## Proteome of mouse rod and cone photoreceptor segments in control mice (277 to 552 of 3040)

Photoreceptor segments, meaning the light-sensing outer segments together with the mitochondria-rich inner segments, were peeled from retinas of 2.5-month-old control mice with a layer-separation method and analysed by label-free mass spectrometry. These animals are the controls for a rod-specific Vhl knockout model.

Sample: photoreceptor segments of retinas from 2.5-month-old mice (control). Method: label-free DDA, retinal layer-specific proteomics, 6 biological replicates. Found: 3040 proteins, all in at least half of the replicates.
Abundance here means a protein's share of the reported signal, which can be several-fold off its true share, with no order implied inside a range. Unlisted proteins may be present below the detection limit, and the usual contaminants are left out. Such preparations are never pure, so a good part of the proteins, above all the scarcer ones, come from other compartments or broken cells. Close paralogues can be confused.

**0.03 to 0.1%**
Complex I assembly factor ACAD9, mitochondrial (Acad9); Alcohol dehydrogenase class-3 (Adh5); AP-2 complex subunit alpha-2 (Ap2a2); AP-2 complex subunit mu (Ap2m1); ADP-ribosylation factor-like protein 6 (Arl6); Arpin (Arpin); Argininosuccinate synthase (Ass1); BBSome complex member BBS1 (Bbs1); BBSome complex member BBS2 (Bbs2); BBSome complex member BBS7 (Bbs7).
Protein PTHB1 (Bbs9); D-beta-hydroxybutyrate dehydrogenase, mitochondrial (Bdh1); Calcium/calmodulin-dependent protein kinase type II subunit delta (Camk2d); Cofilin-1 (Cfl1); CDGSH iron-sulfur domain-containing protein 1 (Cisd1); Coatomer subunit gamma-1 (Copg1); Coactosin-like protein (Cotl1); Carnitine O-palmitoyltransferase 1, liver isoform (Cpt1a); Carnitine O-palmitoyltransferase 2, mitochondrial (Cpt2); NADH-cytochrome b5 reductase 1 (Cyb5r1).
Cytochrome c1, heme protein, mitochondrial (Cyc1); Dynactin subunit 2 (Dctn2); DNA damage-binding protein 1 (Ddb1); D-dopachrome decarboxylase (Ddt); ATP-dependent RNA helicase DDX1 (Ddx1); Probable ATP-dependent RNA helicase DDX6 (Ddx6); Dynamin-1 (Dnm1); Destrin (Dstn); Cytoplasmic dynein 1 intermediate chain 2 (Dync1i2); Enoyl-CoA hydratase, mitochondrial (Echs1).
Eukaryotic initiation factor 4A-I (Eif4a1); Electron transfer flavoprotein subunit alpha, mitochondrial (Etfa); Phenylalanine--tRNA ligase alpha subunit (Farsa); Peptidyl-prolyl cis-trans isomerase FKBP3 (Fkbp3); Fascin (Fscn1); Glucose-6-phosphate 1-dehydrogenase X (G6pdx); Neutral alpha-glucosidase AB (Ganab); Glycine--tRNA ligase (Gars1); Rab GDP dissociation inhibitor beta (Gdi2); Glyoxalase domain-containing protein 4 (Glod4).
Guanine nucleotide-binding protein G(T) subunit gamma-T1 (Gngt1); Guanylyl cyclase-activating protein 1 (Guca1a); Retinal guanylyl cyclase 2 (Gucy2f); Histone H1.0 (H1-0); Hepatoma-derived growth factor (Hdgf); Heterogeneous nuclear ribonucleoprotein A3 (Hnrnpa3); Heterogeneous nuclear ribonucleoprotein L (Hnrnpl); Inactive hydroxysteroid dehydrogenase-like protein 1 (Hsdl1); Heat shock protein HSP 90-beta (Hsp90ab1); Isoleucine--tRNA ligase, mitochondrial (Iars2).
Inosine-5'-monophosphate dehydrogenase 2 (Impdh2); Kinesin-1 heavy chain (Kif5b); Importin subunit beta-1 (Kpnb1); Kynurenine--oxoglutarate transaminase 1 (Kyat1); Leukotriene A-4 hydrolase (Lta4h); Nuclear protein MDM1 (Mdm1); SOSS complex subunit B1 (Nabp2); Nascent polypeptide-associated complex subunit alpha, muscle-specific form (Naca); NADH dehydrogenase [ubiquinone] 1 alpha subcomplex subunit 12 (Ndufa12); NADH dehydrogenase [ubiquinone] 1 alpha subcomplex subunit 9, mitochondrial (Ndufa9).
NADH dehydrogenase [ubiquinone] iron-sulfur protein 3, mitochondrial (Ndufs3); NADH dehydrogenase [ubiquinone] iron-sulfur protein 4, mitochondrial (Ndufs4); NADH dehydrogenase [ubiquinone] flavoprotein 2, mitochondrial (Ndufv2); Na(+)/H(+) exchange regulatory cofactor NHE-RF1 (Nherf1); BOS complex subunit NOMO1 (Nomo1); Dynamin-like GTPase OPA1, mitochondrial (Opa1); Medium-wave-sensitive opsin 1 (Opn1mw); Oxysterol-binding protein-related protein 1 (Osbpl1a); Proliferation-associated protein 2G4 (Pa2g4); Protein kinase C and casein kinase substrate in neurons protein 2 (Pacsin2).
Pericentriolar material 1 protein (Pcm1); Cone cGMP-specific 3',5'-cyclic phosphodiesterase subunit alpha' (Pde6c); Pyruvate dehydrogenase E1 component subunit alpha, somatic form, mitochondrial (Pdha1); Pyruvate dehydrogenase E1 component subunit beta, mitochondrial (Pdhb); Protein disulfide-isomerase A4 (Pdia4); Profilin-1 (Pfn1); Phosphoglucomutase-1 (Pgm1); Prohibitin-2 (Phb2); Peptidyl-prolyl cis-trans isomerase B (Ppib); Serine/threonine-protein phosphatase 2A 65 kDa regulatory subunit A alpha isoform (Ppp2r1a).
Prominin-1 (Prom1); Ribose-phosphate pyrophosphokinase 1 (Prps1); Proteasome subunit alpha type-1 (Psma1); Proteasome subunit alpha type-3 (Psma3); Proteasome subunit alpha type-5 (Psma5); Proteasome subunit beta type-3 (Psmb3); Glycogen phosphorylase, muscle form (Pygm); Ras-related protein Rab-1A (Rab1a); Retinitis pigmentosa 1-like 1 protein (Rp1l1); Large ribosomal subunit protein uL16 (Rpl10).
Large ribosomal subunit protein uL1 (Rpl10a); Large ribosomal subunit protein uL11 (Rpl12); Large ribosomal subunit protein eL13 (Rpl13); Large ribosomal subunit protein uL22 (Rpl17); Large ribosomal subunit protein eL20 (Rpl18a); Large ribosomal subunit protein uL14 (Rpl23); Large ribosomal subunit protein uL23 (Rpl23a); Large ribosomal subunit protein eL27 (Rpl27); Large ribosomal subunit protein eL8 (Rpl7a); Large ribosomal subunit protein uL2 (Rpl8).
Small ribosomal subunit protein uS15 (Rps13); Small ribosomal subunit protein uS11 (Rps14); Small ribosomal subunit protein uS8 (Rps15a); Small ribosomal subunit protein eS17 (Rps17); Small ribosomal subunit protein eS19 (Rps19); Small ribosomal subunit protein uS5 (Rps2); Small ribosomal subunit protein eS6 (Rps6); Small ribosomal subunit protein eS7 (Rps7); Small ribosomal subunit protein eS8 (Rps8); Small ribosomal subunit protein uS4 (Rps9).
RNA-splicing ligase RtcB homolog (Rtcb); Succinate dehydrogenase [ubiquinone] iron-sulfur subunit, mitochondrial (Sdhb); Sideroflexin-3 (Sfxn3); Monocarboxylate transporter 1 (Slc16a1); Solute carrier family 2, facilitated glucose transporter member 1 (Slc2a1); Hsc70-interacting protein (St13); Heterogeneous nuclear ribonucleoprotein Q (Syncrip); Synaptojanin-1 (Synj1); Tubulin-folding cofactor B (Tbcb); Mitochondrial import inner membrane translocase subunit TIM44 (Timm44).
DNA topoisomerase 2-beta (Top2b); Tubulin beta-3 chain (Tubb3); Ubiquitin-conjugating enzyme E2 H (Ube2h); Regulator of nonsense transcripts 1 (Upf1); Non-selective voltage-gated ion channel VDAC3 (Vdac3); Tyrosine--tRNA ligase, cytoplasmic (Yars1); Y-box-binding protein 3 (Ybx3).

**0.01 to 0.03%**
Alanyl-tRNA editing protein Aarsd1 (Aarsd1); Very long-chain specific acyl-CoA dehydrogenase, mitochondrial (Acadvl); Long-chain-fatty-acid--CoA ligase 1 (Acsl1); Alpha-actinin-4 (Actn4); Apoptosis-inducing factor 1, mitochondrial (Aifm1); Aminoacyl tRNA synthase complex-interacting multifunctional protein 1 (Aimp1); Delta-1-pyrroline-5-carboxylate dehydrogenase, mitochondrial (Aldh4a1); Alpha-aminoadipic semialdehyde dehydrogenase (Aldh7a1); Ankyrin repeat domain-containing protein 33B (Ankrd33b); Acylamino-acid-releasing enzyme (Apeh); Coatomer subunit delta (Arcn1); Actin-related protein 2/3 complex subunit 2 (Arpc2); Isoaspartyl peptidase/L-asparaginase (Asrgl1); Sarcoplasmic/endoplasmic reticulum calcium ATPase 2 (Atp2a2); ATP synthase F(1) complex subunit epsilon, mitochondrial (Atp5f1e); ATP synthase F(0) complex subunit f, mitochondrial (Atp5mf); V-type proton ATPase subunit E 1 (Atp6v1e1); V-type proton ATPase subunit H (Atp6v1h); Methylglutaconyl-CoA hydratase, mitochondrial (Auh).
3'(2'),5'-bisphosphate nucleotidase 1 (Bpnt1); Complement component 1 Q subcomponent-binding protein, mitochondrial (C1qbp); Carbonic anhydrase 14 (Ca14); Cell adhesion molecule 2 (Cadm2); Calmodulin-2 (Calm2); Carbonyl reductase [NADPH] 1 (Cbr1); Cytosolic non-specific dipeptidase (Cndp2); Coatomer subunit alpha (Copa); Coatomer subunit beta (Copb1); Coatomer subunit beta' (Copb2); Cytochrome c oxidase subunit 5B, mitochondrial (Cox5b); Cytochrome c oxidase subunit 6B1 (Cox6b1); Complexin-4 (Cplx4); Oxygen-dependent coproporphyrinogen-III oxidase, mitochondrial (Cpox); Alpha-crystallin A chain (Cryaa); Ketimine reductase mu-crystallin (Crym); Casein kinase II subunit alpha (Csnk2a1); Cullin-3 (Cul3); Cullin-5 (Cul5).
Spliceosome-associated protein CWC27 homolog (Cwc27); Probable ATP-dependent RNA helicase DDX5 (Ddx5); DnaJ homolog subfamily C member 5 (Dnajc5); DnaJ homolog subfamily C member 7 (Dnajc7); Aspartyl aminopeptidase (Dnpep); Dihydropyrimidinase-related protein 4 (Dpysl4); Enoyl-CoA delta isomerase 1, mitochondrial (Eci1); Elongation factor 1-beta (Eef1b); Elongation factor 1-delta (Eef1d); 116 kDa U5 small nuclear ribonucleoprotein component (Eftud2); Eukaryotic translation initiation factor 2 subunit 3, X-linked (Eif2s3x); Eukaryotic translation initiation factor 3 subunit A (Eif3a); Eukaryotic translation initiation factor 4B (Eif4b); Protein 4.1 (Epb41); S-formylglutathione hydrolase (Esd); Electron transfer flavoprotein subunit beta (Etfb); Soluble lamin-associated protein of 75 kDa (Fam169a); Ras GTPase-activating protein-binding protein 2 (G3bp2); Glutamine amidotransferase-like class 1 domain-containing protein 3, mitochondrial (Gatd3).
Guanine nucleotide-binding protein G(z) subunit alpha (Gnaz); Glutathione reductase, mitochondrial (Gsr); Histone H2A.V (H2az2); Haloacid dehalogenase-like hydrolase domain-containing protein 3 (Hdhd3); Adenosine 5'-monophosphoramidase HINT1 (Hint1); High mobility group protein HMG-I/HMG-Y (Hmga1); Heterogeneous nuclear ribonucleoprotein A/B (Hnrnpab); Heterogeneous nuclear ribonucleoprotein D0 (Hnrnpd); Heterochromatin protein 1-binding protein 3 (Hp1bp3); Lysine--tRNA ligase (Kars1); Lamin-B2 (Lmnb2); Lon protease homolog, mitochondrial (Lonp1); Leucine-rich PPR motif-containing protein, mitochondrial (Lrpprc); Ensconsin (Map7); Microtubule-associated protein RP/EB family member 3 (Mapre3); Lactadherin (Mfge8); RNA-binding protein Musashi homolog 1 (Msi1); Moesin (Msn); Myosin-10 (Myh10).
Nucleosome assembly protein 1-like 1 (Nap1l1); Asparagine--tRNA ligase, cytoplasmic (Nars1); BOS complex subunit NCLN (Ncln); NADH dehydrogenase [ubiquinone] 1 alpha subcomplex subunit 13 (Ndufa13); NADH dehydrogenase [ubiquinone] iron-sulfur protein 7, mitochondrial (Ndufs7); NADH dehydrogenase [ubiquinone] iron-sulfur protein 8, mitochondrial (Ndufs8); Nucleoside diphosphate kinase A (Nme1); 5'-nucleotidase (Nt5e); Poly(rC)-binding protein 2 (Pcbp2); Pyruvate dehydrogenase protein X component, mitochondrial (Pdhx); PEX5-related protein (Pex5l); Prohibitin 1 (Phb1); Phosphatidylinositol transfer protein alpha isoform (Pitpna); Membrane-associated phosphatidylinositol transfer protein 1 (Pitpnm1); DNA polymerase delta catalytic subunit (Pold1); Serum paraoxonase/arylesterase 1 (Pon1); Peptidyl-prolyl cis-trans isomerase D (Ppid); Prolyl endopeptidase (Prep); Glucosidase 2 subunit beta (Prkcsh).
Pre-mRNA-processing-splicing factor 8 (Prpf8); Peroxiredoxin-like 2A (Prxl2a); Proteasome subunit alpha type-6 (Psma6); Proteasome subunit alpha type-7 (Psma7); Proteasome subunit beta type-1 (Psmb1); Proteasome subunit beta type-5 (Psmb5); 26S proteasome regulatory subunit 7 (Psmc2); 26S proteasome non-ATPase regulatory subunit 1 (Psmd1); 26S proteasome non-ATPase regulatory subunit 2 (Psmd2); Polypyrimidine tract-binding protein 2 (Ptbp2); Prostaglandin E synthase 3 (Ptges3); Glutamine--tRNA ligase (Qars1); Ras-related protein Rab-11B (Rab11b); Ras-related protein Rab-7a (Rab7a); Oxygen-regulated protein 1 (Rp1); Large ribosomal subunit protein eL14 (Rpl14); Large ribosomal subunit protein eL21 (Rpl21); Large ribosomal subunit protein eL22 (Rpl22); Large ribosomal subunit protein eL24 (Rpl24).
Large ribosomal subunit protein uL15 (Rpl27a); Large ribosomal subunit protein eL31 (Rpl31); Large ribosomal subunit protein eL33 (Rpl35a); Large ribosomal subunit protein uL4 (Rpl4); Large ribosomal subunit protein uL18 (Rpl5); Large ribosomal subunit protein uL6 (Rpl9); Small ribosomal subunit protein eS10 (Rps10); Small ribosomal subunit protein eS12 (Rps12); Small ribosomal subunit protein uS10 (Rps20); Small ribosomal subunit protein uS12 (Rps23); Small ribosomal subunit protein eS25 (Rps25); Reticulon-4 (Rtn4); RuvB-like 1 (Ruvbl1); RuvB-like 2 (Ruvbl2); NAD(+) hydrolase SARM1 (Sarm1); Serine--tRNA ligase, cytoplasmic (Sars1); Methanethiol oxidase (Selenbp1); Splicing factor 3A subunit 1 (Sf3a1); Amino acid transporter heavy chain SLC3A2 (Slc3a2).
Synaptosomal-associated protein 25 (Snap25); Staphylococcal nuclease domain-containing protein 1 (Snd1); U5 small nuclear ribonucleoprotein 200 kDa helicase (Snrnp200); Symplekin (Sympk); Threonine--tRNA ligase 1, cytoplasmic (Tars1); Talin-2 (Tln2); Translation machinery-associated protein 7 (Tma7); Transmembrane emp24 domain-containing protein 10 (Tmed10); Mitochondrial import receptor subunit TOM70 (Tomm70); Nucleoprotein TPR (Tpr); Translationally-controlled tumor protein (Tpt1); Tubulin beta-4A chain (Tubb4a); Thioredoxin reductase 1, cytoplasmic (Txnrd1); Cytochrome b-c1 complex subunit 7 (Uqcrb); Valine--tRNA ligase (Vars1); Vimentin (Vim).